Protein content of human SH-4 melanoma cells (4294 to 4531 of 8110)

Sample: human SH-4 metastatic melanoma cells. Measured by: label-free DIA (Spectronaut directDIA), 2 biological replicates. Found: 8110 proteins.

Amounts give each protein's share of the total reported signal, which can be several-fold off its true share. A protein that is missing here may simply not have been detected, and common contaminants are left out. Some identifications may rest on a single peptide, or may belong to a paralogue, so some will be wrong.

4294. NANP – N-acylneuraminate-9-phosphatase [23 ppm]
4295. MPHOSPH6 – M-phase phosphoprotein 6 [23 ppm]
4296. POLD3 – DNA polymerase delta subunit 3 [23 ppm]
4297. DPH6 – Diphthine--ammonia ligase [23 ppm]
4298. FITM2 – Acyl-coenzyme A diphosphatase FITM2 [23 ppm]
4299. PRKCB – Protein kinase C beta type [23 ppm]
4300. ST3GAL6 – Type 2 lactosamine alpha-2,3-sialyltransferase [23 ppm]
4301. CSNK1G2 – Casein kinase I isoform gamma-2 [23 ppm]
4302. RUNX3 – Runt-related transcription factor 3 [23 ppm]
4303. FAM83H – Protein FAM83H [23 ppm]
4304. RBPMS – RNA-binding protein with multiple splicing [23 ppm]
4305. SNF8 – Vacuolar-sorting protein SNF8 [23 ppm]
4306. NCKIPSD – NCK-interacting protein with SH3 domain [23 ppm]
4307. PGM3 – Phosphoacetylglucosamine mutase [23 ppm]
4308. SIPA1 – Signal-induced proliferation-associated protein 1 [23 ppm]
4309. ARHGAP5 – Rho GTPase-activating protein 5 [23 ppm]
4310. FAM133B – Protein FAM133B [23 ppm]
4311. COQ10B – Coenzyme Q-binding protein COQ10 homolog B, mitochondrial [23 ppm]
4312. CHAF1B – Chromatin assembly factor 1 subunit B [23 ppm]
4313. HABP4 – Intracellular hyaluronan-binding protein 4 [23 ppm]
4314. VRK1 – Serine/threonine-protein kinase VRK1 [23 ppm]
4315. METTL2B – tRNA N(3)-cytidine methyltransferase METTL2B [23 ppm]
4316. EIPR1 – EARP and GARP complex-interacting protein 1 [23 ppm]
4317. MTG1 – Mitochondrial ribosome-associated GTPase 1 [23 ppm]
4318. TRAF6 – TNF receptor-associated factor 6 [23 ppm]
4319. POLG – DNA polymerase subunit gamma-1 [23 ppm]
4320. RRP7A – Ribosomal RNA-processing protein 7 homolog A [23 ppm]
4321. ANKRD44 – Serine/threonine-protein phosphatase 6 regulatory ankyrin repeat subunit B [23 ppm]
4322. FLVCR1 – Choline/ethanolamine transporter FLVCR1 [23 ppm]
4323. ELF1 – ETS-related transcription factor Elf-1 [23 ppm]
4324. NAA30 – N-alpha-acetyltransferase 30 [23 ppm]
4325. DHX38 – Pre-mRNA-splicing factor ATP-dependent RNA helicase PRP16 [23 ppm]
4326. UBAC2 – Ubiquitin-associated domain-containing protein 2 [23 ppm]
4327. TRAPPC8 – Trafficking protein particle complex subunit 8 [23 ppm]
4328. PANK2 – Pantothenate kinase 2, mitochondrial [23 ppm]
4329. FNBP4 – Formin-binding protein 4 [23 ppm]
4330. INTS5 – Integrator complex subunit 5 [23 ppm]
4331. SLC12A2 – Solute carrier family 12 member 2 [23 ppm]
4332. POM121C – Nuclear envelope pore membrane protein POM 121C [22 ppm]
4333. UBE2J1 – Ubiquitin-conjugating enzyme E2 J1 [22 ppm]
4334. STAG1 – Cohesin subunit SA-1 [22 ppm]
4335. IFIT5 – Interferon-induced protein with tetratricopeptide repeats 5 [22 ppm]
4336. TBC1D8B – TBC1 domain family member 8B [22 ppm]
4337. TLE3 – Transducin-like enhancer protein 3 [22 ppm]
4338. PITHD1 – PITH domain-containing protein 1 [22 ppm]
4339. GCC2 – GRIP and coiled-coil domain-containing protein 2 [22 ppm]
4340. FCF1 – rRNA-processing protein FCF1 homolog [22 ppm]
4341. DAB2IP – Disabled homolog 2-interacting protein [22 ppm]
4342. CMTM6 – CKLF-like MARVEL transmembrane domain-containing protein 6 [22 ppm]
4343. MAP3K20 – Mitogen-activated protein kinase kinase kinase 20 [22 ppm]
4344. RBM15B – Putative RNA-binding protein 15B [22 ppm]
4345. CAPN5 – Calpain-5 [22 ppm]
4346. KIFAP3 – Kinesin-associated protein 3 [22 ppm]
4347. QTRT2 – Queuine tRNA-ribosyltransferase accessory subunit 2 [22 ppm]
4348. PAK4 – Serine/threonine-protein kinase PAK 4 [22 ppm]
4349. FOCAD – Focadhesin [22 ppm]
4350. WIPF3 – WAS/WASL-interacting protein family member 3 [22 ppm]
4351. TRUB2 – Pseudouridylate synthase TRUB2, mitochondrial [22 ppm]
4352. TRAPPC9 – Trafficking protein particle complex subunit 9 [22 ppm]
4353. PALM – Paralemmin-1 [22 ppm]
4354. PEX6 – Peroxisomal ATPase PEX6 [22 ppm]
4355. PHLDA3 – Pleckstrin homology-like domain family A member 3 [22 ppm]
4356. TRIP11 – Thyroid receptor-interacting protein 11 [22 ppm]
4357. ENG – Endoglin [22 ppm]
4358. PCIF1 – mRNA (2'-O-methyladenosine-N(6)-)-methyltransferase [22 ppm]
4359. SLC11A2 – Natural resistance-associated macrophage protein 2 [22 ppm]
4360. STK38 – Serine/threonine-protein kinase 38 [22 ppm]
4361. RBM5 – RNA-binding protein 5 [22 ppm]
4362. SRBD1 – S1 RNA-binding domain-containing protein 1 [22 ppm]
4363. PLSCR1 – Phospholipid scramblase 1 [22 ppm]
4364. MED17 – Mediator of RNA polymerase II transcription subunit 17 [22 ppm]
4365. XPNPEP3 – Xaa-Pro aminopeptidase 3 [22 ppm]
4366. WASHC2A – WASH complex subunit 2A [22 ppm]
4367. INTS1 – Integrator complex subunit 1 [22 ppm]
4368. STX4 – Syntaxin-4 [22 ppm]
4369. CHURC1 – Protein Churchill [22 ppm]
4370. EIF2AK4 – eIF-2-alpha kinase GCN2 [22 ppm]
4371. AKAP8L – A-kinase anchor protein 8-like [22 ppm]
4372. KNOP1 – Lysine-rich nucleolar protein 1 [22 ppm]
4373. METTL15 – 12S rRNA N(4)-cytidine methyltransferase METTL15 [22 ppm]
4374. ZMYND8 – MYND-type zinc finger-containing chromatin reader ZMYND8 [22 ppm]
4375. AFDN – Afadin [22 ppm]
4376. PDLIM3 – PDZ and LIM domain protein 3 [22 ppm]
4377. MAP7D1 – MAP7 domain-containing protein 1 [22 ppm]
4378. SDE2 – Splicing regulator SDE2 [22 ppm]
4379. GOLPH3 – Golgi phosphoprotein 3 [22 ppm]
4380. DENND4C – DENN domain-containing protein 4C [22 ppm]
4381. BOD1L1 – Biorientation of chromosomes in cell division protein 1-like 1 [22 ppm]
4382. APBB1 – Amyloid beta precursor protein binding family B member 1 [22 ppm]
4383. TRIM4 – E3 ubiquitin-protein ligase TRIM4 [22 ppm]
4384. MLLT1 – Protein ENL [22 ppm]
4385. POLR3G – DNA-directed RNA polymerase III subunit RPC7 [22 ppm]
4386. TMEM230 – Transmembrane protein 230 [22 ppm]
4387. RTN2 – Reticulon-2 [22 ppm]
4388. WAPL – Wings apart-like protein homolog [22 ppm]
4389. ATF7IP – Activating transcription factor 7-interacting protein 1 [22 ppm]
4390. RABGEF1 – Rab5 GDP/GTP exchange factor [22 ppm]
4391. RABEPK – Rab9 effector protein with kelch motifs [22 ppm]
4392. POLR3C – DNA-directed RNA polymerase III subunit RPC3 [22 ppm]
4393. GMPR – GMP reductase 1 [22 ppm]
4394. AGPAT3 – 1-acyl-sn-glycerol-3-phosphate acyltransferase gamma [22 ppm]
4395. SORBS1 – Sorbin and SH3 domain-containing protein 1 [22 ppm]
4396. CLCN5 – H(+)/Cl(-) exchange transporter 5 [22 ppm]
4397. ABRAXAS2 – BRISC complex subunit Abraxas 2 [22 ppm]
4398. CDC123 – Translation initiation factor eIF2 assembly protein [22 ppm]
4399. LYRM2 – LYR motif-containing protein 2 [22 ppm]
4400. COPS7A – COP9 signalosome complex subunit 7a [22 ppm]
4401. OTUD4 – OTU domain-containing protein 4 [22 ppm]
4402. ASDURF – ASNSD1 upstream open reading frame protein [22 ppm]
4403. TCEAL4 – Transcription elongation factor A protein-like 4 [22 ppm]
4404. METTL16 – RNA N(6)-adenosine-methyltransferase METTL16 [22 ppm]
4405. PCBP4 – Poly(rC)-binding protein 4 [22 ppm]
4406. NUF2 – Kinetochore protein Nuf2 [22 ppm]
4407. KBTBD2 – Kelch repeat and BTB domain-containing protein 2 [22 ppm]
4408. RMC1 – Regulator of MON1-CCZ1 complex [22 ppm]
4409. NOB1 – RNA-binding protein NOB1 [22 ppm]
4410. COX19 – Cytochrome c oxidase assembly protein COX19 [22 ppm]
4411. ACOX3 – Peroxisomal acyl-coenzyme A oxidase 3 [22 ppm]
4412. ACBD6 – Acyl-CoA-binding domain-containing protein 6 [22 ppm]
4413. KRAS – GTPase KRas [22 ppm]
4414. CHD7 – Chromodomain-helicase-DNA-binding protein 7 [22 ppm]
4415. TTC5 – Tetratricopeptide repeat protein 5 [22 ppm]
4416. TRAPPC13 – Trafficking protein particle complex subunit 13 [22 ppm]
4417. DICER1 – Endoribonuclease Dicer [21 ppm]
4418. SHKBP1 – SH3KBP1-binding protein 1 [21 ppm]
4419. GLIPR2 – Golgi-associated plant pathogenesis-related protein 1 [21 ppm]
4420. TMEM50B – Transmembrane protein 50B [21 ppm]
4421. ITGA7 – Integrin alpha-7 [21 ppm]
4422. PURB – Transcriptional regulator protein Pur-beta [21 ppm]
4423. SCRN3 – Secernin-3 [21 ppm]
4424. PI4KB – Phosphatidylinositol 4-kinase beta [21 ppm]
4425. CPEB2 – Cytoplasmic polyadenylation element-binding protein 2 [21 ppm]
4426. PRNP – Major prion protein [21 ppm]
4427. ALG2 – Alpha-1,3/1,6-mannosyltransferase ALG2 [21 ppm]
4428. PHF23 – PHD finger protein 23 [21 ppm]
4429. FBXL18 – F-box/LRR-repeat protein 18 [21 ppm]
4430. MORC3 – MORC family CW-type zinc finger protein 3 [21 ppm]
4431. HDDC3 – Guanosine-3',5'-bis(diphosphate) 3'-pyrophosphohydrolase MESH1 [21 ppm]
4432. ISYNA1 – Inositol-3-phosphate synthase 1 [21 ppm]
4433. SPOUT1 – 28S rRNA (uridine-N(3))-methyltransferase [21 ppm]
4434. PCID2 – PCI domain-containing protein 2 [21 ppm]
4435. SPATS2 – Spermatogenesis-associated serine-rich protein 2 [21 ppm]
4436. ZNF24 – Zinc finger protein 24 [21 ppm]
4437. PPP4R3B – Serine/threonine-protein phosphatase 4 regulatory subunit 3B [21 ppm]
4438. TSPAN6 – Tetraspanin-6 [21 ppm]
4439. MX1 – Interferon-induced GTP-binding protein Mx1 [21 ppm]
4440. CAMK2G – Calcium/calmodulin-dependent protein kinase type II subunit gamma [21 ppm]
4441. CHUK – Inhibitor of nuclear factor kappa-B kinase subunit alpha [21 ppm]
4442. COG6 – Conserved oligomeric Golgi complex subunit 6 [21 ppm]
4443. RPS6KB1 – Ribosomal protein S6 kinase beta-1 [21 ppm]
4444. MARS2 – Methionine--tRNA ligase, mitochondrial [21 ppm]
4445. PAPSS2 – Bifunctional 3'-phosphoadenosine 5'-phosphosulfate synthase 2 [21 ppm]
4446. P2RX4 – P2X purinoceptor 4 [21 ppm]
4447. RAB34 – Ras-related protein Rab-34 [21 ppm]
4448. AGL – Glycogen debranching enzyme [21 ppm]
4449. RPP25L – Ribonuclease P protein subunit p25-like protein [21 ppm]
4450. NT5E – 5'-nucleotidase [21 ppm]
4451. CSNK1E – Casein kinase I isoform epsilon [21 ppm]
4452. LDLRAP1 – Low density lipoprotein receptor adapter protein 1 [21 ppm]
4453. APOOL – MICOS complex subunit MIC27 [21 ppm]
4454. TRAPPC12 – Trafficking protein particle complex subunit 12 [21 ppm]
4455. FAM177A1 – Protein FAM177A1 [21 ppm]
4456. LPIN1 – Phosphatidate phosphatase LPIN1 [21 ppm]
4457. GLE1 – mRNA export factor GLE1 [21 ppm]
4458. DAAM1 – Disheveled-associated activator of morphogenesis 1 [21 ppm]
4459. SETD7 – Histone-lysine N-methyltransferase SETD7 [21 ppm]
4460. GALNS – N-acetylgalactosamine-6-sulfatase [21 ppm]
4461. CEACAM1 – Cell adhesion molecule CEACAM1 [21 ppm]
4462. SEC24D – Protein transport protein Sec24D [21 ppm]
4463. MYOF – Myoferlin [21 ppm]
4464. MED4 – Mediator of RNA polymerase II transcription subunit 4 [21 ppm]
4465. SIRT2 – NAD-dependent protein deacetylase sirtuin-2 [21 ppm]
4466. CNOT11 – CCR4-NOT transcription complex subunit 11 [21 ppm]
4467. FAM118B – Protein FAM118B [21 ppm]
4468. DPCD – Protein DPCD [21 ppm]
4469. CD46 – Membrane cofactor protein [21 ppm]
4470. CHD1L – Chromodomain-helicase-DNA-binding protein 1-like [21 ppm]
4471. PDK1 – [Pyruvate dehydrogenase (acetyl-transferring)] kinase isozyme 1, mitochondrial [21 ppm]
4472. UTP23 – rRNA-processing protein UTP23 homolog [21 ppm]
4473. INTS11 – Integrator complex subunit 11 [21 ppm]
4474. MFSD1 – Lysosomal dipeptide transporter MFSD1 [21 ppm]
4475. ARHGEF12 – Rho guanine nucleotide exchange factor 12 [21 ppm]
4476. SFSWAP – Splicing factor, suppressor of white-apricot homolog [21 ppm]
4477. QPCTL – Glutaminyl-peptide cyclotransferase-like protein [21 ppm]
4478. FANCD2 – Fanconi anemia group D2 protein [21 ppm]
4479. TMEM135 – Transmembrane protein 135 [21 ppm]
4480. CDC34 – Ubiquitin-conjugating enzyme E2 R1 [21 ppm]
4481. TGFBRAP1 – Transforming growth factor-beta receptor-associated protein 1 [21 ppm]
4482. VIPAS39 – Spermatogenesis-defective protein 39 homolog [21 ppm]
4483. MRPL30 – Large ribosomal subunit protein uL30m [21 ppm]
4484. TSPAN31 – Tetraspanin-31 [21 ppm]
4485. MKLN1 – Muskelin [21 ppm]
4486. PIKFYVE – 1-phosphatidylinositol 3-phosphate 5-kinase [21 ppm]
4487. ATG7 – Ubiquitin-like modifier-activating enzyme ATG7 [21 ppm]
4488. BCHE – Cholinesterase [21 ppm]
4489. PIP4K2B – Phosphatidylinositol 5-phosphate 4-kinase type-2 beta [21 ppm]
4490. MTFR1L – Mitochondrial fission regulator 1-like [21 ppm]
4491. SIRT3 – NAD-dependent protein deacetylase sirtuin-3, mitochondrial [21 ppm]
4492. CCDC97 – Coiled-coil domain-containing protein 97 [21 ppm]
4493. CWC22 – Pre-mRNA-splicing factor CWC22 homolog [21 ppm]
4494. MASTL – Serine/threonine-protein kinase greatwall [21 ppm]
4495. ITSN1 – Intersectin-1 [21 ppm]
4496. PPP1R3D – Protein phosphatase 1 regulatory subunit 3D [21 ppm]
4497. HDAC4 – Histone deacetylase 4 [21 ppm]
4498. BDH2 – Dehydrogenase/reductase SDR family member 6 [21 ppm]
4499. BLOC1S4 – Biogenesis of lysosome-related organelles complex 1 subunit 4 [21 ppm]
4500. UQCC1 – Ubiquinol-cytochrome c reductase complex assembly factor 1 [21 ppm]
4501. MED27 – Mediator of RNA polymerase II transcription subunit 27 [21 ppm]
4502. ZCCHC3 – Zinc finger CCHC domain-containing protein 3 [21 ppm]
4503. ERI1 – 3'-5' exoribonuclease 1 [21 ppm]
4504. MTG2 – Mitochondrial ribosome-associated GTPase 2 [21 ppm]
4505. EHMT2 – Histone-lysine N-methyltransferase EHMT2 [21 ppm]
4506. ZC2HC1A – Zinc finger C2HC domain-containing protein 1A [21 ppm]
4507. CRTC1 – CREB-regulated transcription coactivator 1 [21 ppm]
4508. CNOT10 – CCR4-NOT transcription complex subunit 10 [21 ppm]
4509. LRSAM1 – E3 ubiquitin-protein ligase LRSAM1 [21 ppm]
4510. ASAP2 – Arf-GAP with SH3 domain, ANK repeat and PH domain-containing protein 2 [21 ppm]
4511. NHERF2 – Na(+)/H(+) exchange regulatory cofactor NHE-RF2 [20 ppm]
4512. DLX1/DLX5/DLX6/… – Homeobox protein DLX-1 [20 ppm]
4513. RPS6KA1 – Ribosomal protein S6 kinase alpha-1 [20 ppm]
4514. RCOR1 – REST corepressor 1 [20 ppm]
4515. PIP5K1A – Phosphatidylinositol 4-phosphate 5-kinase type-1 alpha [20 ppm]
4516. KDSR – 3-ketodihydrosphingosine reductase [20 ppm]
4517. SPAST – Spastin [20 ppm]
4518. DGAT1 – Diacylglycerol O-acyltransferase 1 [20 ppm]
4519. BCAR1 – Breast cancer anti-estrogen resistance protein 1 [20 ppm]
4520. DUS3L – tRNA-dihydrouridine(47) synthase [NAD(P)(+)]-like [20 ppm]
4521. PAWR – PRKC apoptosis WT1 regulator protein [20 ppm]
4522. AP4M1 – AP-4 complex subunit mu-1 [20 ppm]
4523. DYNC2I1 – Cytoplasmic dynein 2 intermediate chain 1 [20 ppm]
4524. NBDY – Negative regulator of P-body association [20 ppm]
4525. ALKBH6 – Probable RNA/DNA demethylase ALKBH6 [20 ppm]
4526. P3H3 – Prolyl 3-hydroxylase 3 [20 ppm]
4527. AGAP1 – Arf-GAP with GTPase, ANK repeat and PH domain-containing protein 1 [20 ppm]
4528. COA4 – Cytochrome c oxidase assembly factor 4 homolog, mitochondrial [20 ppm]
4529. ITPR3 – Inositol 1,4,5-trisphosphate-gated calcium channel ITPR3 [20 ppm]
4530. COL4A2 – Collagen alpha-2(IV) chain [20 ppm]
4531. COMMD7 – COMM domain-containing protein 7 [20 ppm]